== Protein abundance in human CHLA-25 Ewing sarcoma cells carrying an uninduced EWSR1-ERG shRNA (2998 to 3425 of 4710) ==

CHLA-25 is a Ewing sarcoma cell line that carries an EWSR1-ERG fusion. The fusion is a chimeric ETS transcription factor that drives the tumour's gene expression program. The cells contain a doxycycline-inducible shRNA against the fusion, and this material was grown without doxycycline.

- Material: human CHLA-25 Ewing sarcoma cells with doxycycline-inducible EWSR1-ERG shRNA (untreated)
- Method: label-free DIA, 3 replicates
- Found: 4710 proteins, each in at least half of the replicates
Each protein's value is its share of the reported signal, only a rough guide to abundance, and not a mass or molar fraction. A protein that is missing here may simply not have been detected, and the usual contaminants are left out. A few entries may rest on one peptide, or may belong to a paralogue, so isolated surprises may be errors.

UDP-glucose 4-epimerase (GALE): 18 ppm; Large ribosomal subunit protein mL62 (MRPL58): 18 ppm; Growth hormone-inducible transmembrane protein (GHITM): 18 ppm; 2-oxoisovalerate dehydrogenase subunit alpha, mitochondrial (BCKDHA): 18 ppm; SRSF protein kinase 1 (SRPK1): 18 ppm; Phosphatidylinositol 3,4,5-trisphosphate 5-phosphatase 1 (INPP5D): 18 ppm; Inositol-tetrakisphosphate 1-kinase (ITPK1): 18 ppm; 2-aminoethanethiol dioxygenase (ADO): 18 ppm; SH2/SH3 adapter protein NCK1 (NCK1): 18 ppm; Golgi to ER traffic protein 4 homolog (GET4): 18 ppm; Dihydrofolate reductase (DHFR): 18 ppm; Phosphatidylinositol 4-kinase type 2-alpha (PI4K2A): 18 ppm; Transcription initiation factor TFIID subunit 1 (TAF1): 18 ppm; NADH dehydrogenase [ubiquinone] iron-sulfur protein 8, mitochondrial (NDUFS8): 18 ppm; Mitogen-activated protein kinase kinase kinase kinase 2 (MAP4K2): 18 ppm; Actin filament-associated protein 1 (AFAP1): 18 ppm; Beta-arrestin-2 (ARRB2): 18 ppm; Vacuolar protein sorting-associated protein 18 homolog (VPS18): 18 ppm; Large ribosomal subunit protein mL41 (MRPL41): 18 ppm; 3-beta-hydroxysteroid-Delta(8),Delta(7)-isomerase (EBP): 18 ppm; Vam6/Vps39-like protein (VPS39): 18 ppm; Interferon-inducible double-stranded RNA-dependent protein kinase activator A (PRKRA): 18 ppm; ER membrane protein complex subunit 2 (EMC2): 18 ppm; Arfaptin-1 (ARFIP1): 18 ppm; Armadillo repeat-containing protein 8 (ARMC8): 18 ppm; Sialidase-2 (NEU2): 18 ppm; Vacuolar protein sorting-associated protein 33B (VPS33B): 18 ppm; Ras-related protein Rab-34 (RAB34): 18 ppm; Dipeptidyl peptidase 9 (DPP9): 18 ppm; Large subunit GTPase 1 homolog (LSG1): 18 ppm.
Dual specificity mitogen-activated protein kinase kinase 3 (MAP2K3): 18 ppm; Scavenger receptor cysteine-rich type 1 protein M160 (CD163L1): 18 ppm; Translation initiation factor eIF2B subunit beta (EIF2B2): 18 ppm; Stromal interaction molecule 1 (STIM1): 18 ppm; Transmembrane protein 230 (TMEM230): 18 ppm; Succinate dehydrogenase [ubiquinone] flavoprotein subunit, mitochondrial (SDHA): 18 ppm; Catenin alpha-2 (CTNNA2): 18 ppm; E3 ubiquitin-protein ligase ZNF598 (ZNF598): 18 ppm; Renin receptor (ATP6AP2): 18 ppm; Immunoglobulin superfamily member 8 (IGSF8): 18 ppm; Poly(ADP-ribose) glycohydrolase (PARG): 18 ppm; Intraflagellar transport protein 27 homolog (IFT27): 18 ppm; Transport and Golgi organization protein 2 homolog (TANGO2): 18 ppm; Arf-GAP with coiled-coil, ANK repeat and PH domain-containing protein 2 (ACAP2): 18 ppm; Atlastin-2 (ATL2): 18 ppm; Mitochondrial Rho GTPase 1 (RHOT1): 18 ppm; Endoribonuclease LACTB2 (LACTB2): 18 ppm; Ergosterol biosynthetic protein 28 homolog (ERG28): 18 ppm; NBAS subunit of NRZ tethering complex (NBAS): 18 ppm; COMM domain-containing protein 9 (COMMD9): 18 ppm; Vitamin K-dependent protein S (PROS1): 18 ppm; Protein phosphatase 3 catalytic subunit alpha (PPP3CA): 18 ppm; Progesterone-induced-blocking factor 1 (PIBF1): 18 ppm; Serine/threonine-protein phosphatase 2A 56 kDa regulatory subunit epsilon isoform (PPP2R5E): 18 ppm; Cyclin-G-associated kinase (GAK): 18 ppm; Ras-related protein Rab-8A (RAB8A): 18 ppm; Protein kinase C iota type (PRKCI): 18 ppm; NADH dehydrogenase [ubiquinone] 1 beta subcomplex subunit 10 (NDUFB10): 18 ppm; Cytochrome b-c1 complex subunit 8 (UQCRQ): 18 ppm; Mitochondrial dicarboxylate carrier (SLC25A10): 18 ppm.
Ubiquitin-like modifier-activating enzyme 5 (UBA5): 18 ppm; Agrin (AGRN): 18 ppm; Rab GTPase-activating protein 1-like (RABGAP1L): 18 ppm; Pumilio homolog 1 (PUM1): 18 ppm; RalA-binding protein 1 (RALBP1): 17 ppm; Toll-like receptor 2 (TLR2): 17 ppm; AP-4 complex subunit beta-1 (AP4B1): 17 ppm; Protein Hook homolog 1 (HOOK1): 17 ppm; Guanine nucleotide-binding protein-like 3-like protein (GNL3L): 17 ppm; Glutathione S-transferase Mu 1 (GSTM1): 17 ppm; Calcium-binding and coiled-coil domain-containing protein 1 (CALCOCO1): 17 ppm; CD166 antigen (ALCAM): 17 ppm; ATPase MORC2 (MORC2): 17 ppm; Ras-related protein Rab-6C (RAB6C): 17 ppm; CCAAT/enhancer-binding protein zeta (CEBPZ): 17 ppm; Supervillin (SVIL): 17 ppm; Small ribosomal subunit protein uS17m (MRPS17): 17 ppm; Glutamine amidotransferase-like class 1 domain-containing protein 1 (GATD1): 17 ppm; Microfibrillar-associated protein 1 (MFAP1): 17 ppm; Integrin beta-5 (ITGB5): 17 ppm; tRNA (cytidine(32)/guanosine(34)-2'-O)-methyltransferase (FTSJ1): 17 ppm; Integrator complex subunit 6 (INTS6): 17 ppm; ATP-dependent RNA helicase DDX54 (DDX54): 17 ppm; Methylcrotonoyl-CoA carboxylase beta chain, mitochondrial (MCCC2): 17 ppm; Persulfide dioxygenase ETHE1, mitochondrial (ETHE1): 17 ppm; RING1 and YY1-binding protein (RYBP): 17 ppm; BRISC complex subunit Abraxas 2 (ABRAXAS2): 17 ppm; Kinesin-like protein KIFC1 (KIFC1): 17 ppm; CCR4-NOT transcription complex subunit 10 (CNOT10): 17 ppm; Hsc70-interacting protein (ST13): 17 ppm.
Vesicle-associated membrane protein 7 (VAMP7): 17 ppm; Serine/threonine-protein kinase PAK 4 (PAK4): 17 ppm; Nonsense-mediated mRNA decay factor SMG8 (SMG8): 17 ppm; CD2-associated protein (CD2AP): 17 ppm; Protoporphyrinogen oxidase (PPOX): 17 ppm; Arginine and glutamate-rich protein 1 (ARGLU1): 17 ppm; Septin-4 (SEPTIN4): 17 ppm; Nucleobindin-2 (NUCB2): 17 ppm; DNA topoisomerase 3-beta-1 (TOP3B): 17 ppm; DENN domain-containing protein 2A (DENND2A): 17 ppm; Diphosphoinositol polyphosphate phosphohydrolase 1 (NUDT3): 17 ppm; Sodium-coupled neutral amino acid symporter 2 (SLC38A2): 17 ppm; Ras GTPase-activating-like protein IQGAP2 (IQGAP2): 17 ppm; Potassium-transporting ATPase alpha chain 1 (ATP4A): 17 ppm; Cysteine and glycine-rich protein 3 (CSRP3): 17 ppm; Ras-related protein Rab-9A (RAB9A): 17 ppm; ADP-ribosylation factor-like protein 8A (ARL8A): 17 ppm; NADH dehydrogenase [ubiquinone] iron-sulfur protein 7, mitochondrial (NDUFS7): 17 ppm; Serine/threonine-protein kinase WNK1 (WNK1): 17 ppm; Histone deacetylase 7 (HDAC7): 17 ppm; Telomere length regulation protein TEL2 homolog (TELO2): 17 ppm; Ubiquilin-1 (UBQLN1): 17 ppm; RNA polymerase II subunit A C-terminal domain phosphatase SSU72 (SSU72): 17 ppm; RNA 3'-terminal phosphate cyclase-like protein (RCL1): 17 ppm; Chromatin assembly factor 1 subunit B (CHAF1B): 17 ppm; Methylmalonate-semialdehyde/malonate-semialdehyde dehydrogenase [acylating], mitochondrial (ALDH6A1): 17 ppm; Isochorismatase domain-containing protein 1 (ISOC1): 17 ppm; E3 ubiquitin-protein ligase RBBP6 (RBBP6): 17 ppm; Dolichol-phosphate mannosyltransferase subunit 3 (DPM3): 17 ppm; Discoidin domain-containing receptor 2 (DDR2): 17 ppm.
Pyridoxine-5'-phosphate oxidase (PNPO): 17 ppm; Multidrug resistance-associated protein 1 (ABCC1): 17 ppm; Exocyst complex component 7 (EXOC7): 17 ppm; Small ribosomal subunit protein bS6m (MRPS6): 17 ppm; E3 ubiquitin-protein ligase RNF123 (RNF123): 17 ppm; Pre-mRNA-splicing factor 38A (PRPF38A): 17 ppm; Vacuolar ATPase assembly integral membrane protein VMA21 (VMA21): 17 ppm; Mitotic spindle assembly checkpoint protein MAD1 (MAD1L1): 17 ppm; ER membrane protein complex subunit 5 (MMGT1): 17 ppm; rRNA methyltransferase 3, mitochondrial (MRM3): 16 ppm; Prolyl endopeptidase-like (PREPL): 16 ppm; Alpha-parvin (PARVA): 16 ppm; Glutamate--cysteine ligase catalytic subunit (GCLC): 16 ppm; 2-oxoisovalerate dehydrogenase subunit beta, mitochondrial (BCKDHB): 16 ppm; PALM2-AKAP2 fusion protein (PALM2AKAP2): 16 ppm; Serine/threonine-protein kinase TAO1 (TAOK1): 16 ppm; 5'-deoxynucleotidase HDDC2 (HDDC2): 16 ppm; PSME3-interacting protein (PSME3IP1): 16 ppm; Ribosome maturation protein SBDS (SBDS): 16 ppm; BolA-like protein 2 (BOLA2): 16 ppm; Mitochondrial inner membrane protein OXA1L (OXA1L): 16 ppm; Alpha-globin transcription factor CP2 (TFCP2): 16 ppm; Cell adhesion molecule 4 (CADM4): 16 ppm; Methylated-DNA--protein-cysteine methyltransferase (MGMT): 16 ppm; Lipid droplet-associated hydrolase (LDAH): 16 ppm; Cyclin-dependent kinase 11B (CDK11B): 16 ppm; E3 ubiquitin-protein ligase listerin (LTN1): 16 ppm; NAD-dependent protein deacetylase sirtuin-1 (SIRT1): 16 ppm; Bromodomain-containing protein 1 (BRD1): 16 ppm; Protein IWS1 homolog (IWS1): 16 ppm.
tRNA (guanine(6)-N(2))-methyltransferase THUMP3 (THUMPD3): 16 ppm; PCI domain-containing protein 2 (PCID2): 16 ppm; Mothers against decapentaplegic homolog 4 (SMAD4): 16 ppm; Testis-expressed protein 264 (TEX264): 16 ppm; Regulator of G-protein signaling 9 (RGS9): 16 ppm; Condensin-2 complex subunit D3 (NCAPD3): 16 ppm; Menin (MEN1): 16 ppm; Mitochondrial potassium channel (CCDC51): 16 ppm; Myosin light chain kinase, smooth muscle (MYLK): 16 ppm; DNA mismatch repair protein Mlh1 (MLH1): 16 ppm; EKC/KEOPS complex subunit TPRKB (TPRKB): 16 ppm; H/ACA ribonucleoprotein complex subunit 3 (NOP10): 16 ppm; ATP-binding cassette sub-family F member 3 (ABCF3): 16 ppm; 1-phosphatidylinositol 4,5-bisphosphate phosphodiesterase eta-2 (PLCH2): 16 ppm; Small ribosomal subunit protein uS15m (MRPS15): 16 ppm; DNA repair protein XRCC1 (XRCC1): 16 ppm; Dynamin-binding protein (DNMBP): 16 ppm; DNA repair protein XRCC4 (XRCC4): 16 ppm; Target of EGR1 protein 1 (TOE1): 16 ppm; Mitochondrial carrier homolog 1 (MTCH1): 16 ppm; Ferritin heavy chain (FTH1): 16 ppm; Ubiquitin carboxyl-terminal hydrolase 19 (USP19): 16 ppm; Zinc finger protein 444 (ZNF444): 16 ppm; Vasorin (VASN): 16 ppm; Guanine nucleotide-binding protein subunit beta-4 (GNB4): 16 ppm; Receptor-type tyrosine-protein phosphatase beta (PTPRB): 16 ppm; La-related protein 4 (LARP4): 16 ppm; Ribosome biogenesis regulatory protein homolog (RRS1): 16 ppm; c-Myc-binding protein (MYCBP): 16 ppm; F-box only protein 7 (FBXO7): 16 ppm.
Cytochrome c oxidase subunit 5A, mitochondrial (COX5A): 16 ppm; Ankyrin repeat domain-containing protein SOWAHC (SOWAHC): 16 ppm; YTH domain-containing family protein 3 (YTHDF3): 16 ppm; Ubiquilin-4 (UBQLN4): 16 ppm; Small ribosomal subunit protein uS14m (MRPS14): 16 ppm; NFX1-type zinc finger-containing protein 1 (ZNFX1): 16 ppm; Adaptin ear-binding coat-associated protein 1 (NECAP1): 16 ppm; Terminal uridylyltransferase 4 (TUT4): 16 ppm; Protein Daple (CCDC88C): 16 ppm; Exosome complex component RRP46 (EXOSC5): 16 ppm; Peptidyl-prolyl cis-trans isomerase-like 3 (PPIL3): 16 ppm; Immunoglobulin superfamily member 3 (IGSF3): 16 ppm; tRNA (uracil-5-)-methyltransferase homolog B (TRMT2B): 16 ppm; Tetratricopeptide repeat protein 28 (TTC28): 16 ppm; Ribosomal protein uL24-like (RPL26L1): 15 ppm; Syntaxin-5 (STX5): 15 ppm; L-2-hydroxyglutarate dehydrogenase, mitochondrial (L2HGDH): 15 ppm; Thioredoxin domain-containing protein 17 (TXNDC17): 15 ppm; N-acylneuraminate cytidylyltransferase (CMAS): 15 ppm; Tonsoku-like protein (TONSL): 15 ppm; Transmembrane protein 126A (TMEM126A): 15 ppm; Polycomb protein SUZ12 (SUZ12): 15 ppm; Integrator complex subunit 9 (INTS9): 15 ppm; 55 kDa erythrocyte membrane protein (MPP1): 15 ppm; Protein phosphatase 1A (PPM1A): 15 ppm; 3-hydroxyisobutyrate dehydrogenase, mitochondrial (HIBADH): 15 ppm; ATP-dependent DNA/RNA helicase DHX36 (DHX36): 15 ppm; Serine/threonine-protein kinase SMG1 (SMG1): 15 ppm; RNA-binding protein 15 (RBM15): 15 ppm; E3 ubiquitin-protein ligase MARCHF5 (MARCHF5): 15 ppm.
WD repeat and HMG-box DNA-binding protein 1 (WDHD1): 15 ppm; ATPase family AAA domain-containing protein 3B (ATAD3B): 15 ppm; COP9 signalosome complex subunit 7a (COPS7A): 15 ppm; Zinc finger CCHC domain-containing protein 3 (ZCCHC3): 15 ppm; 18S rRNA (guanine-N(7))-methyltransferase (BUD23): 15 ppm; Dipeptidyl peptidase 1 (CTSC): 15 ppm; Mortality factor 4-like protein 1 (MORF4L1): 15 ppm; Large ribosomal subunit protein bL20m (MRPL20): 15 ppm; Integrin alpha-5 (ITGA5): 15 ppm; Calcium-transporting ATPase type 2C member 1 (ATP2C1): 15 ppm; Alkyldihydroxyacetonephosphate synthase, peroxisomal (AGPS): 15 ppm; Vacuolar protein sorting-associated protein 33A (VPS33A): 15 ppm; Nuclear factor NF-kappa-B p100 subunit (NFKB2): 15 ppm; Prostaglandin reductase 2 (PTGR2): 15 ppm; GPI-anchor transamidase component PIGU (PIGU): 15 ppm; TBC1 domain family member 22A (TBC1D22A): 15 ppm; ADP-ribosylation factor 1 (ARF1): 15 ppm; Fibulin-1 (FBLN1): 15 ppm; Bromodomain-containing protein 4 (BRD4): 15 ppm; Histone chaperone ASF1B (ASF1B): 15 ppm; Acyl-coenzyme A thioesterase 13 (ACOT13): 15 ppm; Receptor-type tyrosine-protein phosphatase epsilon (PTPRE): 15 ppm; Tripartite motif-containing protein 16 (TRIM16): 15 ppm; Phostensin (PPP1R18): 15 ppm; Probable ATP-dependent RNA helicase DDX56 (DDX56): 15 ppm; MAGUK p55 subfamily member 2 (MPP2): 15 ppm; Protein deacetylase HDAC6 (HDAC6): 15 ppm; Huntingtin-interacting protein K (HYPK): 15 ppm; Dihydroorotate dehydrogenase (quinone), mitochondrial (DHODH): 15 ppm; EKC/KEOPS complex subunit LAGE3 (LAGE3): 15 ppm.
Secretory carrier-associated membrane protein 1 (SCAMP1): 15 ppm; STAM-binding protein (STAMBP): 15 ppm; [F-actin]-monooxygenase MICAL1 (MICAL1): 15 ppm; Neuronal calcium sensor 1 (NCS1): 15 ppm; Tetratricopeptide repeat protein 13 (TTC13): 15 ppm; Survival of motor neuron-related-splicing factor 30 (SMNDC1): 15 ppm; Nucleus accumbens-associated protein 1 (NACC1): 15 ppm; DNA-3-methyladenine glycosylase (MPG): 15 ppm; Lysophospholipid acyltransferase 5 (LPCAT3): 15 ppm; Proto-oncogene tyrosine-protein kinase Src (SRC): 15 ppm; Telomerase RNA component interacting RNase (TRIR): 15 ppm; Vacuolar protein sorting-associated protein 51 homolog (VPS51): 15 ppm; Beta-arrestin-1 (ARRB1): 15 ppm; Large ribosomal subunit protein uL14m (MRPL14): 15 ppm; Anthrax toxin receptor 1 (ANTXR1): 15 ppm; DNA-directed RNA polymerase III subunit RPC2 (POLR3B): 15 ppm; PDZ and LIM domain protein 5 (PDLIM5): 15 ppm; ADP-ribosylation factor-like protein 6-interacting protein 1 (ARL6IP1): 15 ppm; Trafficking protein particle complex subunit 8 (TRAPPC8): 15 ppm; Septin-8 (SEPTIN8): 14 ppm; Major prion protein (PRNP): 14 ppm; Squalene monooxygenase (SQLE): 14 ppm; Phosducin-like protein (PDCL): 14 ppm; Leucine-rich repeat-containing protein 57 (LRRC57): 14 ppm; Four-jointed box protein 1 (FJX1): 14 ppm; Adenosylhomocysteinase 3 (AHCYL2): 14 ppm; Myotubularin-related protein 9 (MTMR9): 14 ppm; Kin of IRRE-like protein 1 (KIRREL1): 14 ppm; Ceramide synthase 2 (CERS2): 14 ppm; Lysophosphatidylserine lipase ABHD12 (ABHD12): 14 ppm.
Conserved oligomeric Golgi complex subunit 5 (COG5): 14 ppm; Protein FRG1 (FRG1): 14 ppm; Serine/threonine-protein phosphatase 2A 56 kDa regulatory subunit gamma isoform (PPP2R5C): 14 ppm; Adapter SH3BGRL (SH3BGRL): 14 ppm; Fibroleukin (FGL2): 14 ppm; Diacylglycerol lipase-beta (DAGLB): 14 ppm; Pleckstrin (PLEK): 14 ppm; FLYWCH family member 2 (FLYWCH2): 14 ppm; Zinc finger protein ubi-d4 (DPF2): 14 ppm; Ran-binding protein 9 (RANBP9): 14 ppm; Protein PML (PML): 14 ppm; Disintegrin and metalloproteinase domain-containing protein 9 (ADAM9): 14 ppm; Mast/stem cell growth factor receptor Kit (KIT): 14 ppm; Cilia- and flagella-associated protein 20 (CFAP20): 14 ppm; Dolichyl-diphosphooligosaccharide--protein glycosyltransferase subunit MAGT1 (MAGT1): 14 ppm; Bcl-2-like protein 12 (BCL2L12): 14 ppm; Lysosomal acid phosphatase (ACP2): 14 ppm; Protein wntless homolog (WLS): 14 ppm; Integrin beta-8 (ITGB8): 14 ppm; Survival motor neuron protein (SMN1): 14 ppm; Actin-binding protein WASF1 (WASF1): 14 ppm; Nucleolar complex protein 4 homolog (NOC4L): 14 ppm; High affinity cationic amino acid transporter 1 (SLC7A1): 14 ppm; Histone-lysine N-methyltransferase ASH1L (ASH1L): 14 ppm; Arpin (ARPIN): 14 ppm; Acetoacetyl-CoA synthetase (AACS): 14 ppm; Receptor-type tyrosine-protein phosphatase S (PTPRS): 14 ppm; Phosphatidylinositol-3-phosphate phosphatase MTMR1 (MTMR1): 14 ppm; HLA class II histocompatibility antigen, DRB1 beta chain (HLA-DRB1): 14 ppm; Pyrroline-5-carboxylate reductase 3 (PYCR3): 14 ppm.
Ceruloplasmin (CP): 14 ppm; Neuroplastin (NPTN): 14 ppm; Myeloid leukemia factor 2 (MLF2): 14 ppm; Enoyl-CoA delta isomerase 1, mitochondrial (ECI1): 14 ppm; Integrator complex subunit 14 (INTS14): 14 ppm; Galectin-1 (LGALS1): 14 ppm; Oxysterol-binding protein-related protein 10 (OSBPL10): 14 ppm; Vitamin K-dependent gamma-carboxylase (GGCX): 14 ppm; Nucleoporin NDC1 (NDC1): 14 ppm; 2'-5'-oligoadenylate synthase 3 (OAS3): 14 ppm; Peroxisomal membrane protein PMP34 (SLC25A17): 14 ppm; FAS-associated death domain protein (FADD): 14 ppm; Signal transducer and activator of transcription 2 (STAT2): 14 ppm; Stromal cell-derived factor 2-like protein 1 (SDF2L1): 14 ppm; Ras-related protein Rap-2c (RAP2C): 14 ppm; Small ribosomal subunit protein uS11m (MRPS11): 14 ppm; UPF0598 protein C8orf82 (C8orf82): 14 ppm; NmrA-like family domain-containing protein 1 (NMRAL1): 14 ppm; U3 small nucleolar RNA-associated protein 14 homolog A (UTP14A): 14 ppm; Pumilio homolog 2 (PUM2): 14 ppm; Serine/threonine-protein kinase RIO1 (RIOK1): 14 ppm; Nucleoporin p54 (NUP54): 14 ppm; D-beta-hydroxybutyrate dehydrogenase, mitochondrial (BDH1): 14 ppm; Charged multivesicular body protein 1b (CHMP1B): 14 ppm; Kinesin-like protein KIF2C (KIF2C): 14 ppm; Connector enhancer of kinase suppressor of ras 2 (CNKSR2): 14 ppm; Thiol S-methyltransferase TMT1A (TMT1A): 14 ppm; Protein LRATD2 (LRATD2): 14 ppm; Ubiquitin-conjugating enzyme E2 G1 (UBE2G1): 13 ppm; Probable helicase senataxin (SETX): 13 ppm.
Transforming growth factor beta-1 proprotein (TGFB1): 13 ppm; Protein SCAF11 (SCAF11): 13 ppm; AT-rich interactive domain-containing protein 1B (ARID1B): 13 ppm; Death-associated protein kinase 1 (DAPK1): 13 ppm; ATP synthase F(0) complex subunit e, mitochondrial (ATP5ME): 13 ppm; Ubiquitin-associated domain-containing protein 1 (UBAC1): 13 ppm; Protein C-mannosyl-transferase DPY19L3 (DPY19L3): 13 ppm; Coiled-coil domain-containing protein 28A (CCDC28A): 13 ppm; Sperm-associated antigen 7 (SPAG7): 13 ppm; Chromatin assembly factor 1 subunit A (CHAF1A): 13 ppm; DCN1-like protein 5 (DCUN1D5): 13 ppm; Antigen peptide transporter 1 (TAP1): 13 ppm; Procathepsin L (CTSL): 13 ppm; Probable ribosome biogenesis protein RLP24 (RSL24D1): 13 ppm; Nuclear cap-binding protein subunit 3 (NCBP3): 13 ppm; Phosphatidylinositol 5-phosphate 4-kinase type-2 alpha (PIP4K2A): 13 ppm; Protein AAR2 homolog (AAR2): 13 ppm; Trafficking protein particle complex subunit 4 (TRAPPC4): 13 ppm; DNA-directed RNA polymerase I subunit RPA2 (POLR1B): 13 ppm; U6 snRNA-associated Sm-like protein LSm3 (LSM3): 13 ppm; Protein timeless homolog (TIMELESS): 13 ppm; Actin-binding protein WASF2 (WASF2): 13 ppm; 5'-nucleotidase domain-containing protein 1 (NT5DC1): 13 ppm; Exocyst complex component 5 (EXOC5): 13 ppm; Mediator of RNA polymerase II transcription subunit 23 (MED23): 13 ppm; COMM domain-containing protein 3 (COMMD3): 13 ppm; Integral membrane protein 2A (ITM2A): 13 ppm; Ankyrin repeat domain-containing protein 17 (ANKRD17): 13 ppm; Myeloid-associated differentiation marker (MYADM): 13 ppm; Selenocysteine-specific elongation factor (EEFSEC): 13 ppm.
SWI/SNF-related matrix-associated actin-dependent regulator of chromatin subfamily D member 2 (SMARCD2): 13 ppm; SH3 domain-containing protein 19 (SH3D19): 13 ppm; Testis-specific serine/threonine-protein kinase 4 (TSSK4): 13 ppm; Cytosolic iron-sulfur assembly component 2B (CIAO2B): 13 ppm; Ubiquitin-conjugating enzyme E2 H (UBE2H): 13 ppm; Mitogen-activated protein kinase kinase kinase 20 (MAP3K20): 13 ppm; BPTF-associated chromatin complex component 1 (BACC1): 13 ppm; Regulator of G-protein signaling 10 (RGS10): 13 ppm; Protein regulator of cytokinesis 1 (PRC1): 13 ppm; Cytosolic Fe-S cluster assembly factor NUBP1 (NUBP1): 13 ppm; Target of Myb1 membrane trafficking protein (TOM1): 13 ppm; Large ribosomal subunit protein mL65 (MRPS30): 13 ppm; BAR/IMD domain-containing adapter protein 2 (BAIAP2): 13 ppm; Pseudouridylate synthase TRUB1 (TRUB1): 13 ppm; Retrotransposon Gag-like protein 8C (RTL8C): 13 ppm; AP-3 complex subunit sigma-1 (AP3S1): 13 ppm; Protein transport protein Sec24B (SEC24B): 13 ppm; Oxygen-dependent coproporphyrinogen-III oxidase, mitochondrial (CPOX): 13 ppm; Protein NipSnap homolog 3A (NIPSNAP3A): 13 ppm; Splicing regulatory glutamine/lysine-rich protein 1 (SREK1): 13 ppm; EH domain-containing protein 3 (EHD3): 13 ppm; SR-related and CTD-associated factor 8 (SCAF8): 13 ppm; Leucine-rich repeat and WD repeat-containing protein 1 (LRWD1): 13 ppm; FYVE, RhoGEF and PH domain-containing protein 4 (FGD4): 13 ppm; Prolyl 3-hydroxylase OGFOD1 (OGFOD1): 13 ppm; Receptor expression-enhancing protein 5 (REEP5): 13 ppm; Annexin A4 (ANXA4): 13 ppm; Protein BUD31 homolog (BUD31): 13 ppm; Centrosomal protein of 152 kDa (CEP152): 13 ppm; Coiled-coil domain-containing protein 124 (CCDC124): 13 ppm.
Protein FAM76A (FAM76A): 12 ppm; E3 ubiquitin-protein ligase HERC2 (HERC2): 12 ppm; Vesicle transport protein GOT1B (GOLT1B): 12 ppm; Conserved oligomeric Golgi complex subunit 8 (COG8): 12 ppm; NF-kappa-B inhibitor beta (NFKBIB): 12 ppm; Carboxypeptidase B2 (CPB2): 12 ppm; Denticleless protein homolog (DTL): 12 ppm; GTP-binding protein 10 (GTPBP10): 12 ppm; Deoxynucleoside triphosphate triphosphohydrolase SAMHD1 (SAMHD1): 12 ppm; Vacuolar protein sorting-associated protein 11 homolog (VPS11): 12 ppm; 3-ketoacyl-CoA thiolase, peroxisomal (ACAA1): 12 ppm; Ribosome biogenesis protein NOP53 (NOP53): 12 ppm; Protein MON2 homolog (MON2): 12 ppm; PIH1 domain-containing protein 1 (PIH1D1): 12 ppm; Very long chain fatty acid elongase 5 (ELOVL5): 12 ppm; Cytosolic 5'-nucleotidase 3A (NT5C3A): 12 ppm; TraB domain-containing protein (TRABD): 12 ppm; Zinc transporter SLC39A7 (SLC39A7): 12 ppm; Ephrin type-A receptor 3 (EPHA3): 12 ppm; Eukaryotic translation initiation factor 2D (EIF2D): 12 ppm; Adenomatous polyposis coli protein (APC): 12 ppm; ER membrane protein complex subunit 3 (EMC3): 12 ppm; Neudesin (NENF): 12 ppm; tRNA-splicing endonuclease subunit Sen15 (TSEN15): 12 ppm; Sulfhydryl oxidase 2 (QSOX2): 12 ppm; VPS35 endosomal protein-sorting factor-like (VPS35L): 12 ppm; ADP-ribosylation factor-binding protein GGA2 (GGA2): 12 ppm; ADP-ribosylation factor-like protein 2-binding protein (ARL2BP): 12 ppm; DNA-directed RNA polymerase I subunit RPA1 (POLR1A): 12 ppm; Guanidinoacetate N-methyltransferase (GAMT): 12 ppm.
5'-AMP-activated protein kinase catalytic subunit alpha-1 (PRKAA1): 12 ppm; Vacuolar protein sorting-associated protein 53 homolog (VPS53): 12 ppm; Guanine nucleotide-binding protein G(s) subunit alpha isoforms XLas (GNAS): 12 ppm; Protein diaphanous homolog 2 (DIAPH2): 12 ppm; Constitutive coactivator of PPAR-gamma-like protein 1 (FAM120A): 12 ppm; Kinesin-like protein KIF1A (KIF1A): 12 ppm; Polycomb protein EED (EED): 12 ppm; Guanine nucleotide-binding protein subunit beta-like protein 1 (GNB1L): 12 ppm.